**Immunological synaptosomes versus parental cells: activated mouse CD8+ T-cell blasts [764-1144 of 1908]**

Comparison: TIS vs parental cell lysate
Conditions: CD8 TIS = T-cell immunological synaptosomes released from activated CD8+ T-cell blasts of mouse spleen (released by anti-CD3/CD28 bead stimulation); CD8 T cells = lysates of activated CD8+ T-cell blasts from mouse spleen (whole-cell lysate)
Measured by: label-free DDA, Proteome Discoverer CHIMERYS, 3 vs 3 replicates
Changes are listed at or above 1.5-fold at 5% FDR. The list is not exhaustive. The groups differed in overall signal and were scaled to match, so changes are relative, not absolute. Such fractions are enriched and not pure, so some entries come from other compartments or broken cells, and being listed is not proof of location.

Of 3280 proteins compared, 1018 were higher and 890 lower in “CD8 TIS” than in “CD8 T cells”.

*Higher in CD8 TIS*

| gene name | protein id | fold | consistent replicates | q |
| --- | --- | --- | --- | --- |
| Sltm | Q8CH25 | 18-fold | 3/3 | 0.003 |
| Cd38 | P56528 | 18-fold | 3/3 | 0.0005 |
| Trappc3 | O55013 | 18-fold | 3/3 | 0.001 |
| Atp1b3 | P97370 | 18-fold | 3/3 | 7e-05 |
| Il10rb | Q61190 | 18-fold | 3/3 | 0.0003 |
| Os9 | Q8K2C7 | 18-fold | 3/3 | 0.0001 |
| Bspry | Q80YW5 | 18-fold | 3/3 | 0.0003 |
| Pold2 | O35654 | 18-fold | 3/3 | 0.004 |
| Cd3e | P22646 | 18-fold | 3/3 | 0.0002 |
| Il1rap | Q61730 | 18-fold | 3/3 | 0.0002 |
| Esyt2 | Q3TZZ7 | 18-fold | 3/3 | 6e-05 |
| Ascc3 | E9PZJ8 | 18-fold | 3/3 | 0.001 |
| Dock11 | A2AF47 | 18-fold | 3/3 | 6e-05 |
| Ska1 | Q9CPV1 | 18-fold | 3/3 | 0.002 |
| Brox | Q8K2Q7 | 18-fold | 3/3 | 6e-05 |
| Hcls1 | P49710 | 17-fold | 3/3 | 4e-05 |
| Dag1 | Q62165 | 17-fold | 3/3 | 0.008 |
| Trpv2 | Q9WTR1 | 17-fold | 3/3 | 0.0002 |
| Cab39 | Q06138 | 17-fold | 3/3 | 0.0001 |
| Smyd2 | Q8R5A0 | 17-fold | 3/3 | 0.0003 |
| Vti1b | O88384 | 17-fold | 3/3 | 0.001 |
| Jaml | Q80UL9 | 17-fold | 3/3 | 0.0003 |
| Gnas | Q6R0H7 | 17-fold | 3/3 | 2e-05 |
| Limd2 | Q8BGB5 | 16-fold | 3/3 | 0.0005 |
| Atp1b1 | P14094 | 16-fold | 3/3 | 0.001 |
| Mark2 | Q05512 | 16-fold | 3/3 | 0.0008 |
| Atp10a | O54827 | 16-fold | 3/3 | 0.001 |
| Ccny | Q8BGU5 | 16-fold | 3/3 | 0.0006 |
| Golm1 | Q91XA2 | 16-fold | 3/3 | 0.005 |
| Sec24a | Q3U2P1 | 16-fold | 3/3 | 0.009 |
| Cd244 | Q07763 | 16-fold | 3/3 | 0.004 |
| Naa10 | Q9QY36 | 16-fold | 3/3 | 0.0009 |
| Mitd1 | Q8VDV8 | 16-fold | 3/3 | 0.008 |
| Rac2 | Q05144 | 16-fold | 3/3 | 0.0002 |
| Bcs1l | Q9CZP5 | 16-fold | 3/3 | 0.01 |
| Arhgap30 | Q640N3 | 16-fold | 3/3 | 0.0001 |
| Ly75 | Q60767 | 16-fold | 3/3 | 0.0003 |
| Myo1g | Q5SUA5 | 16-fold | 3/3 | 2e-05 |
| Rasal3 | Q8C2K5 | 16-fold | 3/3 | 0.0001 |
| Eeig1 | Q78T81 | 16-fold | 3/3 | 0.001 |
| Clic1 | Q9Z1Q5 | 16-fold | 3/3 | 0.0002 |
| Kit | P05532 | 16-fold | 3/3 | 0.0003 |
| Ehd4 | Q9EQP2 | 15-fold | 3/3 | 3e-05 |
| P10404 | P10404 | 15-fold | 3/3 | 0.0002 |
| Ube2v1 | Q9CZY3 | 15-fold | 3/3 | 0.003 |
| Rhoh | Q9D3G9 | 15-fold | 3/3 | 0.002 |
| Stx11 | Q9D3G5 | 15-fold | 3/3 | 0.01 |
| Tnfrsf4 | P47741 | 15-fold | 3/3 | 0.04 |
| Cobll1 | Q3UMF0 | 15-fold | 3/3 | 0.0009 |
| Slc31a1 | Q8K211 | 15-fold | 3/3 | 0.008 |
| B2m | P01887 | 15-fold | 3/3 | 7e-05 |
| Abcc1 | O35379 | 15-fold | 3/3 | 0.0003 |
| Srbd1 | Q497V5 | 15-fold | 3/3 | 0.004 |
| Mfge8 | P21956 | 15-fold | 3/3 | 0.0003 |
| Snip1 | Q8BIZ6 | 15-fold | 2/2 | 0.002 |
| Rasgrp2 | Q9QUG9 | 15-fold | 3/3 | 7e-05 |
| Dennd2d | Q91VV4 | 14-fold | 3/3 | 0.0002 |
| Trappc12 | Q8K2L8 | 14-fold | 3/3 | 0.002 |
| Ndfip1 | Q8R0W6 | 14-fold | 3/3 | 0.001 |
| Itga4 | Q00651 | 14-fold | 3/3 | 0.0003 |
| Myo1c | Q9WTI7 | 14-fold | 3/3 | 0.0002 |
| Lamp1 | P11438 | 14-fold | 3/3 | 7e-05 |
| Galnt1 | O08912 | 14-fold | 3/3 | 0.01 |
| Dlg1 | Q811D0 | 14-fold | 3/3 | 0.0003 |
| Lrrc57 | Q9D1G5 | 14-fold | 3/3 | 0.003 |
| Gsn | P13020 | 14-fold | 3/3 | 0.003 |
| Iigp1 | Q9QZ85 | 14-fold | 3/3 | 0.0007 |
| Brd9 | Q3UQU0 | 14-fold | 3/3 | 0.001 |
| Wdr1 | O88342 | 14-fold | 3/3 | 0.0002 |
| Cyfip1 | Q7TMB8 | 14-fold | 3/3 | 0.006 |
| Tnfaip8 | Q921Z5 | 14-fold | 3/3 | 0.0004 |
| Notch2 | O35516 | 14-fold | 3/3 | 0.002 |
| Klhl6 | Q6V595 | 14-fold | 3/3 | 0.001 |
| Nup37 | Q9CWU9 | 14-fold | 3/3 | 0.002 |
| Cnn2 | Q08093 | 14-fold | 3/3 | 0.0004 |
| Myo5b | P21271 | 14-fold | 3/3 | 0.0009 |
| Prkcq | Q02111 | 14-fold | 3/3 | 6e-05 |
| Armc8 | Q9DBR3 | 14-fold | 3/3 | 0.001 |
| Panx1 | Q9JIP4 | 14-fold | 3/3 | 0.002 |
| Ppp1ca | P62137 | 13-fold | 3/3 | 7e-05 |
| Itk | Q03526 | 13-fold | 3/3 | 6e-05 |
| Dbnl | Q62418 | 13-fold | 3/3 | 0.006 |
| Cytip | Q91VY6 | 13-fold | 3/3 | 0.007 |
| Polr2e | Q80UW8 | 13-fold | 3/3 | 0.005 |
| Fmnl1 | Q9JL26 | 13-fold | 3/3 | 0.0002 |
| Prdx2 | Q61171 | 13-fold | 3/3 | 0.001 |
| Commd3 | Q63829 | 13-fold | 3/3 | 0.0005 |
| Erbin | Q80TH2 | 13-fold | 3/3 | 0.0001 |
| Atp13a3 | Q5XF89 | 13-fold | 3/3 | 0.01 |
| Frmd8 | Q3UFK8 | 13-fold | 3/3 | 0.003 |
| Csrp1 | P97315 | 13-fold | 3/3 | 0.0003 |
| Ube2d2 | P62838 | 13-fold | 3/3 | 0.01 |
| Gbf1 | Q6DFZ1 | 13-fold | 3/3 | 0.0005 |
| Pdcd6ip | Q9WU78 | 13-fold | 3/3 | 3e-05 |
| Adam19 | O35674 | 13-fold | 3/3 | 0.01 |
| Gnb1 | P62874 | 13-fold | 3/3 | 0.0003 |
| Tnfrsf8 | Q60846 | 13-fold | 3/3 | 0.003 |
| Myo1f | P70248 | 13-fold | 3/3 | 7e-05 |
| Cfl1 | P18760 | 12-fold | 3/3 | 0.0001 |
| Vma12 | Q5SYH2 | 12-fold | 3/3 | 0.004 |
| Ebp | P70245 | 12-fold | 3/3 | 0.004 |
| Actb | P60710 | 12-fold | 3/3 | 0.0005 |
| Cd44 | P15379 | 12-fold | 3/3 | 6e-05 |
| Pacsin2 | Q9WVE8 | 12-fold | 3/3 | 0.0006 |
| Tbca | P48428 | 12-fold | 3/3 | 0.002 |
| Tmem185b | Q8R3R5 | 12-fold | 3/3 | 0.004 |
| Arpc3 | Q9JM76 | 12-fold | 3/3 | 0.0002 |
| Elp6 | Q8BK75 | 12-fold | 3/3 | 0.004 |
| Gmip | Q6PGG2 | 12-fold | 3/3 | 8e-05 |
| Abhd17a | Q99JW1 | 12-fold | 3/3 | 0.002 |
| Akr7a2 | Q8CG76 | 12-fold | 3/3 | 0.01 |
| Coro1c | Q9WUM4 | 12-fold | 3/3 | 0.0008 |
| Rbm45 | Q8BHN5 | 11-fold | 3/3 | 0.004 |
| Armh3 | Q6PD19 | 11-fold | 3/3 | 0.01 |
| Scrib | Q80U72 | 11-fold | 3/3 | 0.003 |
| Cd5 | P13379 | 11-fold | 3/3 | 5e-05 |
| Iqgap2 | Q3UQ44 | 11-fold | 3/3 | 4e-05 |
| Glb1 | P23780 | 11-fold | 3/3 | 0.0004 |
| H2-D1 | P01899 | 11-fold | 3/3 | 8e-05 |
| Vapb | Q9QY76 | 11-fold | 3/3 | 5e-05 |
| Eps8 | Q08509 | 11-fold | 3/3 | 0.003 |
| Diaph3 | Q9Z207 | 11-fold | 3/3 | 0.001 |
| Itsn2 | Q9Z0R6 | 11-fold | 3/3 | 0.001 |
| Acsl4 | Q9QUJ7 | 11-fold | 3/3 | 3e-05 |
| Pdcd10 | Q8VE70 | 11-fold | 3/3 | 0.0003 |
| Tgm2 | P21981 | 11-fold | 3/3 | 0.02 |
| Tax1bp1 | Q3UKC1 | 11-fold | 3/3 | 0.001 |
| Slamf7 | Q8BHK6 | 11-fold | 3/3 | 8e-05 |
| Selenbp1 | P17563 | 11-fold | 3/3 | 0.003 |
| Abca7 | Q91V24 | 11-fold | 3/3 | 0.0006 |
| Ccr4 | P51680 | 11-fold | 3/3 | 0.0005 |
| Galnt2 | Q6PB93 | 11-fold | 2/2 | 0.004 |
| Zmiz2 | Q8CIE2 | 11-fold | 3/3 | 0.004 |
| Lasp1 | Q61792 | 11-fold | 3/3 | 0.0003 |
| Ctbp1 | O88712 | 11-fold | 3/3 | 0.006 |
| Exoc3 | Q6KAR6 | 11-fold | 3/3 | 0.001 |
| Dnajb6 | O54946 | 11-fold | 3/3 | 0.002 |
| S100a10 | P08207 | 11-fold | 3/3 | 0.01 |
| Apbb1ip | Q8R5A3 | 11-fold | 3/3 | 0.0003 |
| Ehd1 | Q9WVK4 | 11-fold | 3/3 | 4e-05 |
| Rras | P10833 | 11-fold | 3/3 | 0.003 |
| Def6 | Q8C2K1 | 11-fold | 3/3 | 6e-05 |
| Rab10 | P61027 | 11-fold | 3/3 | 4e-05 |
| Csnk1g1 | Q8BTH8 | 11-fold | 3/3 | 0.01 |
| Arpc5l | Q9D898 | 11-fold | 3/3 | 0.002 |
| Ipo11 | Q8K2V6 | 10-fold | 3/3 | 0.002 |
| Fam3c | Q91VU0 | 10-fold | 3/3 | 0.001 |
| Cep55 | Q8BT07 | 10-fold | 3/3 | 0.0001 |
| Uchl1 | Q9R0P9 | 10-fold | 3/3 | 0.02 |
| Sqstm1 | Q64337 | 10-fold | 3/3 | 0.0008 |
| Slc1a5 | P51912 | 10-fold | 3/3 | 0.003 |
| Spc25 | Q3UA16 | 10-fold | 3/3 | 0.008 |
| Rhoa | Q9QUI0 | 10-fold | 3/3 | 0.0005 |
| Mycbp2 | Q7TPH6 | 10-fold | 3/3 | 0.009 |
| Tyk2 | Q9R117 | 10-fold | 3/3 | 0.0002 |
| Sacm1l | Q9EP69 | 9.9-fold | 3/3 | 0.002 |
| Calhm6 | Q8C9E8 | 9.9-fold | 3/3 | 0.003 |
| Mpp7 | Q8BVD5 | 9.8-fold | 3/3 | 0.002 |
| Arpc1b | Q9WV32 | 9.8-fold | 3/3 | 0.0004 |
| Myo9b | Q9QY06 | 9.8-fold | 3/3 | 0.0008 |
| Stambp | Q9CQ26 | 9.7-fold | 3/3 | 0.003 |
| Lrch4 | Q921G6 | 9.6-fold | 3/3 | 0.001 |
| Pxn | Q8VI36 | 9.6-fold | 3/3 | 0.005 |
| Srrm1 | Q52KI8 | 9.6-fold | 3/3 | 0.01 |
| Arpc5 | Q9CPW4 | 9.5-fold | 3/3 | 0.0004 |
| Taok2 | Q6ZQ29 | 9.5-fold | 3/3 | 0.002 |
| Pkn2 | Q8BWW9 | 9.5-fold | 3/3 | 0.004 |
| Tnfrsf9 | P20334 | 9.3-fold | 3/3 | 0.002 |
| Gss | P51855 | 9.3-fold | 3/3 | 0.0002 |
| Dgkd | E9PUQ8 | 9.3-fold | 2/2 | 0.02 |
| Cd47 | Q61735 | 9.3-fold | 3/3 | 0.003 |
| Glg1 | Q61543 | 9.3-fold | 3/3 | 0.005 |
| Ilk | O55222 | 9.2-fold | 3/3 | 0.0004 |
| Cd86 | P42082 | 9.1-fold | 3/3 | 0.003 |
| Rac1 | P63001 | 9.1-fold | 3/3 | 6e-05 |
| Thy1 | P01831 | 9.1-fold | 3/3 | 0.003 |
| Slc30a7 | Q9JKN1 | 9.1-fold | 3/3 | 0.003 |
| Arhgef39 | Q66JY6 | 9.1-fold | 3/3 | 0.0009 |
| Vps28 | Q9D1C8 | 9.1-fold | 3/3 | 7e-05 |
| Gzma | P11032 | 9.1-fold | 3/3 | 0.0004 |
| Pstpip1 | P97814 | 9.1-fold | 3/3 | 0.0001 |
| Smarcd1 | Q61466 | 9-fold | 2/2 | 0.004 |
| Dhcr7 | O88455 | 9-fold | 3/3 | 0.0007 |
| Mink1 | Q9JM52 | 9-fold | 3/3 | 0.03 |
| Elmo1 | Q8BPU7 | 9-fold | 3/3 | 0.0007 |
| Tnip1 | Q9WUU8 | 9-fold | 3/3 | 0.01 |
| Ttc7b | E9Q6P5 | 8.9-fold | 3/3 | 0.02 |
| Sla2 | Q8R4L0 | 8.9-fold | 3/3 | 0.002 |
| Rab11b | P46638 | 8.9-fold | 3/3 | 4e-05 |
| Sec11a | Q9R0P6 | 8.8-fold | 3/3 | 0.002 |

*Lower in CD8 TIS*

| gene name | accession | fold | consistent replicates | q |
| --- | --- | --- | --- | --- |
| H4c1 | P62806 | 9.7-fold | 3/3 | 0.0002 |
| Fam91a1 | Q3UVG3 | 9.7-fold | 2/2 | 0.02 |
| Imp4 | Q8VHZ7 | 9.7-fold | 2/2 | 0.002 |
| Pspc1 | Q8R326 | 9.6-fold | 3/3 | 0.0003 |
| Pitrm1 | Q8K411 | 9.6-fold | 3/3 | 0.02 |
| Cbx5 | Q61686 | 9.4-fold | 3/3 | 0.0003 |
| Sfxn3 | Q91V61 | 9.4-fold | 2/2 | 0.04 |
| Fubp1 | Q91WJ8 | 9.3-fold | 3/3 | 0.002 |
| Sart3 | Q9JLI8 | 9.3-fold | 2/2 | 0.04 |
| Sf3a3 | Q9D554 | 9.2-fold | 3/3 | 0.02 |
| Eif2b4 | Q61749 | 9.1-fold | 2/2 | 0.002 |
| Tex10 | Q3URQ0 | 9.1-fold | 2/2 | 0.007 |
| Trim28 | Q62318 | 9.1-fold | 3/3 | 0.01 |
| Dhx29 | Q6PGC1 | 9.1-fold | 2/2 | 0.009 |
| Slc25a11 | Q9CR62 | 9-fold | 3/3 | 0.006 |
| Gstt2 | Q61133 | 9-fold | 2/2 | 0.005 |
| Hadha | Q8BMS1 | 9-fold | 3/3 | 0.0002 |
| Txlna | Q6PAM1 | 9-fold | 3/3 | 0.003 |
| Atg7 | Q9D906 | 8.9-fold | 2/2 | 0.003 |
| Chd4 | Q6PDQ2 | 8.9-fold | 3/3 | 0.002 |
| Mrps23 | Q8VE22 | 8.9-fold | 2/2 | 0.03 |
| Ireb2 | Q811J3 | 8.8-fold | 2/2 | 0.02 |
| Uba5 | Q8VE47 | 8.8-fold | 3/3 | 0.02 |
| Ap4e1 | Q80V94 | 8.8-fold | 3/3 | 0.005 |
| Incenp | Q9WU62 | 8.7-fold | 2/2 | 0.002 |
| Wiz | O88286 | 8.7-fold | 2/2 | 0.007 |
| Trnt1 | Q8K1J6 | 8.7-fold | 3/3 | 0.01 |
| Opa1 | P58281 | 8.7-fold | 3/3 | 0.02 |
| Ctps2 | P70303 | 8.6-fold | 3/3 | 0.02 |
| Supt5h | O55201 | 8.6-fold | 3/3 | 0.004 |
| Sp110 | Q8BVK9 | 8.6-fold | 2/2 | 0.002 |
| Cops7a | Q9CZ04 | 8.6-fold | 2/2 | 0.003 |
| Rad51 | Q08297 | 8.5-fold | 3/3 | 0.01 |
| Polg | P54099 | 8.5-fold | 2/2 | 0.02 |
| Pdcd11 | Q6NS46 | 8.4-fold | 3/3 | 0.02 |
| Mat2b | Q99LB6 | 8.3-fold | 2/2 | 0.05 |
| Stat4 | P42228 | 8.3-fold | 2/2 | 0.02 |
| Nsa2 | Q9CR47 | 8.3-fold | 3/3 | 0.03 |
| Ctnnbl1 | Q9CWL8 | 8.3-fold | 3/3 | 0.001 |
| Thoc3 | Q8VE80 | 8.3-fold | 3/3 | 0.02 |
| Nup155 | Q99P88 | 8.3-fold | 3/3 | 0.02 |
| Smc1a | Q9CU62 | 8.1-fold | 3/3 | 0.0001 |
| Inpp5b | Q8K337 | 8.1-fold | 2/2 | 0.02 |
| Sdf2l1 | Q9ESP1 | 8.1-fold | 3/3 | 0.006 |
| Smyd5 | Q3TYX3 | 8-fold | 2/2 | 0.03 |
| Rbm14 | Q8C2Q3 | 8-fold | 3/3 | 0.0007 |
| Tuba4a | P68368 | 7.9-fold | 3/3 | 0.003 |
| Api5 | O35841 | 7.9-fold | 3/3 | 0.001 |
| Nol10 | Q5RJG1 | 7.9-fold | 3/3 | 0.03 |
| Ubl4a | P21126 | 7.8-fold | 3/3 | 0.009 |
| Prps2 | Q9CS42 | 7.7-fold | 3/3 | 0.0005 |
| Hells | Q60848 | 7.7-fold | 2/2 | 0.003 |
| Pak2 | Q8CIN4 | 7.7-fold | 3/3 | 6e-05 |
| Rps19 | Q9CZX8 | 7.7-fold | 3/3 | 0.0001 |
| Arfgap2 | Q99K28 | 7.7-fold | 3/3 | 0.02 |
| Hsd17b10 | O08756 | 7.6-fold | 2/2 | 0.03 |
| Mre11 | Q61216 | 7.6-fold | 3/3 | 0.008 |
| Lrrc20 | Q8CI70 | 7.6-fold | 2/2 | 0.02 |
| Etfb | Q9DCW4 | 7.6-fold | 3/3 | 0.0006 |
| H1-2 | P15864 | 7.4-fold | 3/3 | 6e-05 |
| Kif2c | Q922S8 | 7.4-fold | 3/3 | 0.005 |
| Znrd2 | P56873 | 7.3-fold | 3/3 | 0.02 |
| Rfc1 | P35601 | 7.3-fold | 3/3 | 0.01 |
| Larp4 | Q8BWW4 | 7.3-fold | 2/2 | 0.005 |
| Trip13 | Q3UA06 | 7.3-fold | 3/3 | 0.02 |
| Gigyf2 | Q6Y7W8 | 7.2-fold | 2/2 | 0.02 |
| Kntc1 | Q8C3Y4 | 7.2-fold | 3/3 | 0.008 |
| Polr1a | O35134 | 7.2-fold | 3/3 | 0.008 |
| Uhrf1 | Q8VDF2 | 7.1-fold | 3/3 | 0.02 |
| Arl1 | P61211 | 7.1-fold | 3/3 | 0.01 |
| Ero1a | Q8R180 | 7.1-fold | 3/3 | 0.006 |
| Wdr4 | Q9EP82 | 7.1-fold | 2/2 | 0.008 |
| Nmt1 | O70310 | 7.1-fold | 3/3 | 0.0007 |
| Get3 | O54984 | 7.1-fold | 3/3 | 0.02 |
| Dhrs7 | Q9CXR1 | 7.1-fold | 2/2 | 0.004 |
| Mcmbp | Q8R3C0 | 7.1-fold | 3/3 | 0.0004 |
| Ikzf1 | Q03267 | 7.1-fold | 2/2 | 0.01 |
| Serpinb1a | Q9D154 | 7-fold | 3/3 | 0.03 |
| Prmt1 | Q9JIF0 | 7-fold | 3/3 | 0.007 |
| Arl3 | Q9WUL7 | 7-fold | 3/3 | 0.008 |
| Pycard | Q9EPB4 | 6.9-fold | 3/3 | 0.008 |
| Srpk1 | O70551 | 6.9-fold | 3/3 | 0.004 |
| Senp3 | Q9EP97 | 6.8-fold | 3/3 | 0.002 |
| Lgals3 | P16110 | 6.8-fold | 3/3 | 0.03 |
| Ndufs1 | Q91VD9 | 6.8-fold | 3/3 | 0.003 |
| Zc3h11a | Q6NZF1 | 6.8-fold | 3/3 | 0.02 |
| Eif3g | Q9Z1D1 | 6.8-fold | 3/3 | 0.007 |
| Snrpb2 | Q9CQI7 | 6.7-fold | 2/2 | 0.01 |
| Bak1 | O08734 | 6.7-fold | 3/3 | 0.001 |
| Wars1 | P32921 | 6.6-fold | 3/3 | 0.01 |
| Nolc1 | E9Q5C9 | 6.6-fold | 3/3 | 0.004 |
| Acadl | P51174 | 6.6-fold | 3/3 | 0.008 |
| Prpf3 | Q922U1 | 6.5-fold | 3/3 | 0.0008 |
| Oas3 | Q8VI93 | 6.5-fold | 3/3 | 0.008 |
| Ap3m1 | Q9JKC8 | 6.5-fold | 3/3 | 0.02 |
| Sdhb | Q9CQA3 | 6.5-fold | 3/3 | 0.02 |
| Smg8 | Q8VE18 | 6.4-fold | 3/3 | 0.003 |
| Rps12 | P63323 | 6.4-fold | 3/3 | 0.03 |
| Naa20 | P61600 | 6.4-fold | 3/3 | 0.03 |
| Rack1 | P68040 | 6.4-fold | 3/3 | 0.0008 |
| Mrpl24 | Q9CQ06 | 6.4-fold | 3/3 | 0.01 |
| Rcc2 | Q8BK67 | 6.3-fold | 3/3 | 0.0007 |
| Lrpprc | Q6PB66 | 6.2-fold | 3/3 | 0.0001 |
| Pds5b | Q4VA53 | 6.1-fold | 3/3 | 0.002 |
| Psmb3 | Q9R1P1 | 6.1-fold | 3/3 | 0.0003 |
| Rprd1b | Q9CSU0 | 6.1-fold | 3/3 | 0.04 |
| Ciao2a | Q9DCL2 | 6.1-fold | 2/2 | 0.04 |
| Sting1 | Q3TBT3 | 6.1-fold | 3/3 | 0.02 |
| Cnbp | P53996 | 6.1-fold | 3/3 | 0.005 |
| Ubr5 | Q80TP3 | 6.1-fold | 3/3 | 0.009 |
| Tubb4b | P68372 | 6-fold | 3/3 | 0.004 |
| Aurkb | O70126 | 5.9-fold | 3/3 | 0.01 |
| Tars2 | Q3UQ84 | 5.9-fold | 3/3 | 0.01 |
| Fam50a | Q9WV03 | 5.9-fold | 3/3 | 0.01 |
| Armc10 | Q9D0L7 | 5.9-fold | 2/2 | 0.02 |
| Ostc | Q78XF5 | 5.9-fold | 3/3 | 0.003 |
| Tial1 | P70318 | 5.9-fold | 3/3 | 0.003 |
| Hnrnpll | Q921F4 | 5.9-fold | 3/3 | 0.004 |
| Gbp3 | Q61107 | 5.8-fold | 3/3 | 0.01 |
| Sumo1 | P63166 | 5.8-fold | 2/2 | 0.005 |
| Ddx39a | Q8VDW0 | 5.8-fold | 3/3 | 0.0007 |
| Wdr77 | Q99J09 | 5.8-fold | 3/3 | 0.01 |
| Eif3f | Q9DCH4 | 5.8-fold | 3/3 | 0.01 |
| Atad1 | Q9D5T0 | 5.8-fold | 2/2 | 0.02 |
| Gsr | P47791 | 5.8-fold | 3/3 | 0.004 |
| Tbl3 | Q8C4J7 | 5.7-fold | 3/3 | 0.02 |
| Irf2bp2 | E9Q1P8 | 5.6-fold | 2/2 | 0.02 |
| Pola1 | P33609 | 5.6-fold | 3/3 | 0.006 |
| Nipsnap3b | Q9CQE1 | 5.6-fold | 3/3 | 0.003 |
| Trappc10 | Q3TLI0 | 5.6-fold | 2/2 | 0.03 |
| Smarcc2 | Q6PDG5 | 5.6-fold | 3/3 | 0.02 |
| Atp5f1c | Q91VR2 | 5.6-fold | 3/3 | 0.01 |
| Lrrc59 | Q922Q8 | 5.6-fold | 3/3 | 0.0004 |
| Thumpd1 | Q99J36 | 5.5-fold | 3/3 | 0.001 |
| Rpl37a | P61514 | 5.5-fold | 3/3 | 0.005 |
| Mcm4 | P49717 | 5.5-fold | 3/3 | 0.0001 |
| Atad3a | Q925I1 | 5.4-fold | 3/3 | 0.002 |
| Copz1 | P61924 | 5.4-fold | 3/3 | 0.02 |
| Nop2 | Q922K7 | 5.4-fold | 2/2 | 0.002 |
| Anp32b | Q9EST5 | 5.4-fold | 3/3 | 0.0002 |
| Hnrnpd | Q60668 | 5.4-fold | 3/3 | 0.0008 |
| Comt | O88587 | 5.3-fold | 2/2 | 0.009 |
| Eif3b | Q8JZQ9 | 5.3-fold | 3/3 | 0.003 |
| Smu1 | Q3UKJ7 | 5.3-fold | 3/3 | 0.005 |
| Rpl9 | P51410 | 5.3-fold | 3/3 | 0.0007 |
| Nup88 | Q8CEC0 | 5.3-fold | 2/2 | 0.02 |
| Pbdc1 | Q9D0B6 | 5.3-fold | 3/3 | 0.03 |
| Msh2 | P43247 | 5.3-fold | 3/3 | 0.0006 |
| Uba2 | Q9Z1F9 | 5.3-fold | 3/3 | 0.0004 |
| Psmg2 | Q9EST4 | 5.3-fold | 3/3 | 0.006 |
| Atp5mg | Q9CPQ8 | 5.2-fold | 3/3 | 0.002 |
| Sucla2 | Q9Z2I9 | 5.2-fold | 2/2 | 0.005 |
| Elavl1 | P70372 | 5.2-fold | 3/3 | 0.01 |
| Polr2j | O08740 | 5.2-fold | 2/2 | 0.01 |
| Ppm1g | Q61074 | 5.2-fold | 3/3 | 0.001 |
| Nop58 | Q6DFW4 | 5.2-fold | 3/3 | 0.0002 |
| Ppwd1 | Q8CEC6 | 5.2-fold | 3/3 | 0.004 |
| Xpo5 | Q924C1 | 5.2-fold | 3/3 | 0.0006 |
| Nup188 | Q6ZQH8 | 5.1-fold | 3/3 | 0.04 |
| Krr1 | Q8BGA5 | 5.1-fold | 3/3 | 0.0009 |
| Farsa | Q8C0C7 | 5.1-fold | 3/3 | 0.01 |
| Cox5a | P12787 | 5.1-fold | 2/2 | 0.004 |
| Mybbp1a | Q7TPV4 | 5-fold | 3/3 | 9e-05 |
| Snrpa | Q62189 | 5-fold | 3/3 | 0.004 |
| Nudt21 | Q9CQF3 | 5-fold | 3/3 | 0.0004 |
| Mast3 | Q3U214 | 5-fold | 2/2 | 0.01 |
| Mcm5 | P49718 | 5-fold | 3/3 | 0.0002 |
| Mtrex | Q9CZU3 | 5-fold | 3/3 | 0.005 |
| Eif1ax | Q8BMJ3 | 5-fold | 3/3 | 0.009 |
| Hnrnpa1 | P49312 | 4.9-fold | 3/3 | 0.0005 |
| Dnpep | Q9Z2W0 | 4.9-fold | 2/2 | 0.008 |
| Sf3b2 | Q3UJB0 | 4.9-fold | 3/3 | 0.004 |
| Ctss | O70370 | 4.9-fold | 2/2 | 0.04 |
| Ssrp1 | Q08943 | 4.9-fold | 3/3 | 0.003 |
| Ssb | P32067 | 4.9-fold | 3/3 | 0.0005 |
| Tbce | Q8CIV8 | 4.9-fold | 3/3 | 0.04 |
| Dhx15 | O35286 | 4.8-fold | 3/3 | 0.01 |
| Fbl | P35550 | 4.8-fold | 3/3 | 0.0004 |
| Bcat2 | O35855 | 4.8-fold | 3/3 | 0.004 |
| Sf3a2 | Q62203 | 4.8-fold | 2/2 | 0.003 |
| Larp4b | Q6A0A2 | 4.8-fold | 3/3 | 0.006 |
| Reep5 | Q60870 | 4.8-fold | 3/3 | 0.04 |
| Mtdh | Q80WJ7 | 4.8-fold | 3/3 | 0.01 |
| Mrto4 | Q9D0I8 | 4.8-fold | 3/3 | 0.001 |
| Tmem109 | Q3UBX0 | 4.8-fold | 3/3 | 0.02 |
| Hnrnpa3 | Q8BG05 | 4.8-fold | 3/3 | 0.02 |
| Ybx1 | P62960 | 4.7-fold | 3/3 | 0.02 |
| Kiaa2013 | Q91X21 | 4.7-fold | 3/3 | 0.05 |
| Rbm25 | B2RY56 | 4.7-fold | 3/3 | 0.006 |
| Dlst | Q9D2G2 | 4.7-fold | 3/3 | 0.02 |
| Timeless | Q9R1X4 | 4.7-fold | 2/2 | 0.02 |